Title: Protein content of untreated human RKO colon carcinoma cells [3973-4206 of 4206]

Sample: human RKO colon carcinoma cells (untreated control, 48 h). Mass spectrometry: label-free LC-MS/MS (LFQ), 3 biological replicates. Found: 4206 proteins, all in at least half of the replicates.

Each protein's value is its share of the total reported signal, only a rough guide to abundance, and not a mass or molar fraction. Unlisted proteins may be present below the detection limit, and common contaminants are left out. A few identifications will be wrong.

gene	protein_id	protein	amount (ppm)
HARS2	P49590	Histidine--tRNA ligase, mitochondrial	4.9
SDR39U1	Q9NRG7	Epimerase family protein SDR39U1	4.9
NECAP1	Q8NC96	Adaptin ear-binding coat-associated protein 1	4.9
CNOT8	Q9UFF9	CCR4-NOT transcription complex subunit 8	4.8
WDR83	Q9BRX9	WD repeat domain-containing protein 83	4.8
TACC2	O95359	Transforming acidic coiled-coil-containing protein 2	4.8
RSBN1L	Q6PCB5	Lysine-specific demethylase RSBN1L	4.8
ORC2	Q13416	Origin recognition complex subunit 2	4.8
GFER	P55789	FAD-linked sulfhydryl oxidase ALR	4.8
ABCD1	P33897	ATP-binding cassette sub-family D member 1	4.8
IFRD2	Q12894	Interferon-related developmental regulator 2	4.8
TAF7	Q15545	Transcription initiation factor TFIID subunit 7	4.8
TCEAL4	Q96EI5	Transcription elongation factor A protein-like 4	4.8
CHCHD1	Q96BP2	Small ribosomal subunit protein mS37	4.8
C5orf24	Q7Z6I8	UPF0461 protein C5orf24	4.8
HSCB	Q8IWL3	Iron-sulfur cluster co-chaperone protein HscB	4.7
NFYA	P23511	Nuclear transcription factor Y subunit alpha	4.7
CPNE2	Q96FN4	Copine-2	4.7
MRPS18A	Q9NVS2	Large ribosomal subunit protein mL66	4.7
POLR3G	O15318	DNA-directed RNA polymerase III subunit RPC7	4.7
TUT7	Q5VYS8	Terminal uridylyltransferase 7	4.7
CACUL1	Q86Y37	CDK2-associated and cullin domain-containing protein 1	4.7
IFT27	Q9BW83	Intraflagellar transport protein 27 homolog	4.7
ELP3	Q9H9T3	Elongator complex protein 3	4.7
RNASEH2B	Q5TBB1	Ribonuclease H2 subunit B	4.7
GMIP	Q9P107	GEM-interacting protein	4.6
AKAP12	Q02952	A-kinase anchor protein 12	4.6
THADA	Q6YHU6	tRNA (32-2'-O)-methyltransferase regulator THADA	4.6
NT5DC2	Q9H857	5'-nucleotidase domain-containing protein 2	4.6
WIPF2	Q8TF74	WAS/WASL-interacting protein family member 2	4.6
SELENOI	Q9C0D9	Ethanolaminephosphotransferase 1	4.6
VPS13A	Q96RL7	Intermembrane lipid transfer protein VPS13A	4.5
EHBP1	Q8NDI1	EH domain-binding protein 1	4.5
TMED1	Q13445	Transmembrane emp24 domain-containing protein 1	4.5
ATP13A3	Q9H7F0	Polyamine-transporting ATPase 13A3	4.5
PODXL2	Q9NZ53	Podocalyxin-like protein 2	4.5
VPS33B	Q9H267	Vacuolar protein sorting-associated protein 33B	4.5
MYO1E	Q12965	Unconventional myosin-Ie	4.5
YIPF4	Q9BSR8	Protein YIPF4	4.5
POGLUT1	Q8NBL1	Protein O-glucosyltransferase 1	4.5
CHD8	Q9HCK8	Chromodomain-helicase-DNA-binding protein 8	4.5
KAT8	Q9H7Z6	Histone acetyltransferase KAT8	4.4
AACS	Q86V21	Acetoacetyl-CoA synthetase	4.4
PNPLA6	Q8IY17	Patatin-like phospholipase domain-containing protein 6	4.4
PATJ	Q8NI35	InaD-like protein	4.4
ZFAND6	Q6FIF0	AN1-type zinc finger protein 6	4.4
MAPKAPK2	P49137	MAP kinase-activated protein kinase 2	4.4
RMND5A	Q9H871	E3 ubiquitin-protein transferase RMND5A	4.4
FBXO7	Q9Y3I1	F-box only protein 7	4.3
RAD51AP1	Q96B01	RAD51-associated protein 1	4.3
FBXL18	Q96ME1	F-box/LRR-repeat protein 18	4.3
MED29	Q9NX70	Mediator of RNA polymerase II transcription subunit 29	4.3
ZC3H13	Q5T200	Zinc finger CCCH domain-containing protein 13	4.3
CCDC134	Q9H6E4	Coiled-coil domain-containing protein 134	4.3
VARS2	Q5ST30	Valine--tRNA ligase, mitochondrial	4.3
TANGO6	Q9C0B7	Transport and Golgi organization protein 6 homolog	4.3
THG1L	Q9NWX6	Probable tRNA(His) guanylyltransferase	4.3
NXT1	Q9UKK6	NTF2-related export protein 1	4.2
TBC1D5	Q92609	TBC1 domain family member 5	4.2
MRPL33	O75394	Large ribosomal subunit protein bL33m	4.2
FOXJ3	Q9UPW0	Forkhead box protein J3	4.2
ORMDL3	Q8N138	ORM1-like protein 3	4.2
RBM5	P52756	RNA-binding protein 5	4.2
RMC1	Q96DM3	Regulator of MON1-CCZ1 complex	4.2
POLR3D	P05423	DNA-directed RNA polymerase III subunit RPC4	4.2
RBPJ	Q06330	Recombining binding protein suppressor of hairless	4.2
DLGAP4	Q9Y2H0	Disks large-associated protein 4	4.1
MTHFS	P49914	5-formyltetrahydrofolate cyclo-ligase	4.1
PHF8	Q9UPP1	Histone lysine demethylase PHF8	4.1
PCYOX1	Q9UHG3	Prenylcysteine oxidase 1	4.1
DUS2	Q9NX74	tRNA-dihydrouridine(20) synthase [NAD(P)+]-like	4.1
CGN	Q9P2M7	Cingulin	4.1
PIGK	Q92643	GPI-anchor transamidase	4.1
DDX59	Q5T1V6	Probable ATP-dependent RNA helicase DDX59	4.1
RELCH	Q9P260	RAB11-binding protein RELCH	4
SLC30A7	Q8NEW0	Zinc transporter 7	4
SLC25A25	Q6KCM7	Mitochondrial adenyl nucleotide antiporter SLC25A25	4
DIP2B	Q9P265	Disco-interacting protein 2 homolog B	4
PKMYT1	Q99640	Membrane-associated tyrosine- and threonine-specific cdc2-inhibitory kinase	4
USF2	Q15853	Upstream stimulatory factor 2	4
SDC4	P31431	Syndecan-4	4
TGS1	Q96RS0	Trimethylguanosine synthase	4
RRAGA/RRAGB	Q7L523	Ras-related GTP-binding protein A	4
BCKDK	O14874	Branched-chain alpha-ketoacid dehydrogenase kinase	4
RAMAC	Q9BTL3	RNA guanine-N7 methyltransferase activating subunit	4
ZNF706	Q9Y5V0	Zinc finger protein 706	3.9
FHIP2A	Q5W0V3	FHF complex subunit HOOK interacting protein 2A	3.9
ZNF281	Q9Y2X9	Zinc finger protein 281	3.9
MXRA7	P84157	Matrix-remodeling-associated protein 7	3.9
MET	P08581	Hepatocyte growth factor receptor	3.9
PML	P29590	Protein PML	3.8
VIM	P08670	Vimentin	3.8
ANO6	Q4KMQ2	Anoctamin-6	3.8
MRPL27	Q9P0M9	Large ribosomal subunit protein bL27m	3.8
LRCH4	O75427	Leucine-rich repeat and calponin homology domain-containing protein 4	3.8
MAPK12	P53778	Mitogen-activated protein kinase 12	3.8
TOR4A	Q9NXH8	Torsin-4A	3.7
RAD54L2	Q9Y4B4	Helicase ARIP4	3.7
SMG8	Q8ND04	Nonsense-mediated mRNA decay factor SMG8	3.7
JPH1	Q9HDC5	Junctophilin-1	3.7
BLOC1S2	Q6QNY1	Biogenesis of lysosome-related organelles complex 1 subunit 2	3.7
SMG7	Q92540	Nonsense-mediated mRNA decay factor SMG7	3.7
TMED8	Q6PL24	Protein TMED8	3.7
SESTD1	Q86VW0	SEC14 domain and spectrin repeat-containing protein 1	3.7
RBM33	Q96EV2	RNA-binding protein 33	3.6
KNTC1	P50748	Kinetochore-associated protein 1	3.6
CASK	O14936	Peripheral plasma membrane protein CASK	3.6
SSH3	Q8TE77	Protein phosphatase Slingshot homolog 3	3.6
MAN2A1	Q16706	Alpha-mannosidase 2	3.6
RNF220	Q5VTB9	E3 ubiquitin-protein ligase RNF220	3.6
STBD1	O95210	Starch-binding domain-containing protein 1	3.6
WRAP53	Q9BUR4	Telomerase Cajal body protein 1	3.6
MRPL51	Q4U2R6	Large ribosomal subunit protein mL51	3.6
COX11	Q9Y6N1	Cytochrome c oxidase assembly protein COX11, mitochondrial	3.6
ZNF574	Q6ZN55	Zinc finger protein 574	3.6
FDX2	Q6P4F2	Ferredoxin-2, mitochondrial	3.6
SGPL1	O95470	Sphingosine-1-phosphate lyase 1	3.5
CEBPB	P17676	CCAAT/enhancer-binding protein beta	3.5
NDUFAF1	Q9Y375	Complex I intermediate-associated protein 30, mitochondrial	3.5
NME7	Q9Y5B8	Nucleoside diphosphate kinase homolog 7	3.5
GTF2H3	Q13889	General transcription factor IIH subunit 3	3.5
HAX1	O00165	HCLS1-associated protein X-1	3.5
POLR1E	Q9GZS1	DNA-directed RNA polymerase I subunit RPA49	3.5
COG6	Q9Y2V7	Conserved oligomeric Golgi complex subunit 6	3.5
CDC23	Q9UJX2	Cell division cycle protein 23 homolog	3.5
SMG5	Q9UPR3	Nonsense-mediated mRNA decay factor SMG5	3.5
SMARCAL1	Q9NZC9	SWI/SNF-related matrix-associated actin-dependent regulator of chromatin subfamily A-like protein 1	3.4
FAM118B	Q9BPY3	Protein FAM118B	3.4
SDHAF2	Q9NX18	Succinate dehydrogenase assembly factor 2, mitochondrial	3.4
FRMD4A	Q9P2Q2	FERM domain-containing protein 4A	3.4
SPG7	Q9UQ90	Mitochondrial inner membrane m-AAA protease component paraplegin	3.4
CCDC93	Q567U6	Coiled-coil domain-containing protein 93	3.4
ZWILCH	Q9H900	Protein zwilch homolog	3.4
C1orf174	Q8IYL3	UPF0688 protein C1orf174	3.4
STXBP4	Q6ZWJ1	Syntaxin-binding protein 4	3.3
PRXL2C	Q7RTV5	Peroxiredoxin-like 2C	3.3
AFDN	P55196	Afadin	3.3
ANAPC16	Q96DE5	Anaphase-promoting complex subunit 16	3.3
ZCCHC9	Q8N567	Zinc finger CCHC domain-containing protein 9	3.3
EP400	Q96L91	E1A-binding protein p400	3.3
UCKL1	Q9NWZ5	Uridine-cytidine kinase-like 1	3.3
ACSF2	Q96CM8	Medium-chain acyl-CoA ligase ACSF2, mitochondrial	3.3
PIK3R2	O00459	Phosphatidylinositol 3-kinase regulatory subunit beta	3.3
THYN1	Q9P016	Thymocyte nuclear protein 1	3.2
TRAPPC5	Q8IUR0	Trafficking protein particle complex subunit 5	3.2
SEPTIN3	Q9UH03	Neuronal-specific septin-3	3.2
NABP2	Q9BQ15	SOSS complex subunit B1	3.2
CCDC85C	A6NKD9	Coiled-coil domain-containing protein 85C	3.2
P3H3	Q8IVL6	Prolyl 3-hydroxylase 3	3.2
N4BP1	O75113	NEDD4-binding protein 1	3.2
USP11	P51784	Ubiquitin carboxyl-terminal hydrolase 11	3.1
ZCRB1	Q8TBF4	Zinc finger CCHC-type and RNA-binding motif-containing protein 1	3.1
SLC29A1	Q99808	Equilibrative nucleoside transporter 1	3.1
SORT1	Q99523	Sortilin	3.1
PHC3	Q8NDX5	Polyhomeotic-like protein 3	3
DSCC1	Q9BVC3	Sister chromatid cohesion protein DCC1	3
AGFG2	O95081	Arf-GAP domain and FG repeat-containing protein 2	3
PANX1	Q96RD7	Pannexin-1	3
SLC39A10	Q9ULF5	Zinc transporter ZIP10	2.9
TBCEL	Q5QJ74	Tubulin-specific chaperone cofactor E-like protein	2.9
ITPRID2	P28290	Protein ITPRID2	2.9
MTX3	Q5HYI7	Metaxin-3	2.9
LPCAT3	Q6P1A2	Lysophospholipid acyltransferase 5	2.9
EXOC6	Q8TAG9	Exocyst complex component 6	2.9
TMT1B	Q6UX53	Thiol S-methyltransferase TMT1B	2.9
ZNF330	Q9Y3S2	Zinc finger protein 330	2.9
TAF9B	Q9HBM6	Transcription initiation factor TFIID subunit 9B	2.9
MRM2	Q9UI43	rRNA methyltransferase 2, mitochondrial	2.8
MOB2	Q70IA6	MOB kinase activator 2	2.8
ERCC2	P18074	General transcription and DNA repair factor IIH helicase subunit XPD	2.8
METTL2B/METTL2A	Q6P1Q9	tRNA N(3)-cytidine methyltransferase METTL2B	2.8
SPEN	Q96T58	Msx2-interacting protein	2.8
RFX1	P22670	MHC class II regulatory factor RFX1	2.7
PDIA5	Q14554	Protein disulfide-isomerase A5	2.7
BDH2	Q9BUT1	Dehydrogenase/reductase SDR family member 6	2.7
RNF7	Q9UBF6	RING-box protein 2	2.7
FAM32A	Q9Y421	Protein FAM32A	2.7
PIK3R1	P27986	Phosphatidylinositol 3-kinase regulatory subunit alpha	2.6
AKAP10	O43572	A-kinase anchor protein 10, mitochondrial	2.6
CHMP6	Q96FZ7	Charged multivesicular body protein 6	2.6
MYO19	Q96H55	Unconventional myosin-XIX	2.5
IGFBP2	P18065	Insulin-like growth factor-binding protein 2	2.5
PTPMT1	Q8WUK0	Phosphatidylglycerophosphatase and protein-tyrosine phosphatase 1	2.5
MAD2L1BP	Q15013	MAD2L1-binding protein	2.5
SLC35F6	Q8N357	Solute carrier family 35 member F6	2.5
ZNF512	Q96ME7	Zinc finger protein 512	2.5
IBA57	Q5T440	Iron-sulfur cluster assembly factor IBA57, mitochondrial	2.5
C19orf25	Q9UFG5	UPF0449 protein C19orf25	2.5
MED23	Q9ULK4	Mediator of RNA polymerase II transcription subunit 23	2.5
CDK13	Q14004	Cyclin-dependent kinase 13	2.4
AGPAT1	Q99943	1-acyl-sn-glycerol-3-phosphate acyltransferase alpha	2.4
RAB3A	P20336	Ras-related protein Rab-3A	2.4
ARMC8	Q8IUR7	Armadillo repeat-containing protein 8	2.4
TIMP1	P01033	Metalloproteinase inhibitor 1	2.4
NUDT8	Q8WV74	Mitochondrial coenzyme A diphosphatase NUDT8	2.4
CLP1	Q92989	Polyribonucleotide 5'-hydroxyl-kinase Clp1	2.3
ELP5	Q8TE02	Elongator complex protein 5	2.3
KCTD15	Q96SI1	BTB/POZ domain-containing protein KCTD15	2.3
VIPAS39	Q9H9C1	Spermatogenesis-defective protein 39 homolog	2.3
GOLPH3L	Q9H4A5	Golgi phosphoprotein 3-like	2.3
ZNF428	Q96B54	Zinc finger protein 428	2.3
TAF8	Q7Z7C8	Transcription initiation factor TFIID subunit 8	2.2
SPPL2A	Q8TCT8	Signal peptide peptidase-like 2A	2.2
RNF138	Q8WVD3	E3 ubiquitin-protein ligase RNF138	2.2
PLGRKT	Q9HBL7	Plasminogen receptor (KT)	2.2
MLLT11	Q13015	Protein AF1q	2.2
SPAST	Q9UBP0	Spastin	2.2
ANKRD54	Q6NXT1	Ankyrin repeat domain-containing protein 54	2.1
CALCOCO1	Q9P1Z2	Calcium-binding and coiled-coil domain-containing protein 1	2.1
TRAPPC13	A5PLN9	Trafficking protein particle complex subunit 13	2.1
MED21	Q13503	Mediator of RNA polymerase II transcription subunit 21	2.1
PNPLA2	Q96AD5	Patatin-like phospholipase domain-containing protein 2	2
XRCC3	O43542	DNA repair protein XRCC3	2
TGFB1	P01137	Transforming growth factor beta-1 proprotein	2
SLC25A19	Q9HC21	Mitochondrial thiamine pyrophosphate carrier	1.9
SMYD3	Q9H7B4	Histone-lysine N-methyltransferase SMYD3	1.9
GNE	Q9Y223	Bifunctional UDP-N-acetylglucosamine 2-epimerase/N-acetylmannosamine kinase	1.9
NFKBIB	Q15653	NF-kappa-B inhibitor beta	1.8
WDR41	Q9HAD4	WD repeat-containing protein 41	1.8
GIGYF1	O75420	GRB10-interacting GYF protein 1	1.8
THAP11	Q96EK4	THAP domain-containing protein 11	1.8
PARS2	Q7L3T8	Probable proline--tRNA ligase, mitochondrial	1.7
BUB1	O43683	Mitotic checkpoint serine/threonine-protein kinase BUB1	1.7
DNAJB2	P25686	DnaJ homolog subfamily B member 2	1.6
PI4KA	P42356	Phosphatidylinositol 4-kinase alpha	1.6
AP2S1	P53680	AP-2 complex subunit sigma	1.6
SPNS1	Q9H2V7	Protein spinster homolog 1	1.5
TPBG	Q13641	Trophoblast glycoprotein	1.5
GPAA1	O43292	GPI-anchor transamidase component GPAA1	1.4
ELOVL7	A1L3X0	Very long chain fatty acid elongase 7	1.1
SLC3A2	P08195	Amino acid transporter heavy chain SLC3A2	1.1
TBC1D10A	Q9BXI6	TBC1 domain family member 10A	0.97
ARHGAP18	Q8N392	Rho GTPase-activating protein 18	0.92
CSPG4	Q6UVK1	Chondroitin sulfate proteoglycan 4	0.58